# Neurospora crassa arp-5 (Chromatin remodeling complex subunit)

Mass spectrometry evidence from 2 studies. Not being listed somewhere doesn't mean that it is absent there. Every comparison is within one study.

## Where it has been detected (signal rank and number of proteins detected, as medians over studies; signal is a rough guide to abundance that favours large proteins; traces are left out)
- mycelium: #1500 of 3600 (1 study)
- conidia: #1600 of 3600 (1 study)
- cultured cells: #2100 of 3600 (1 study)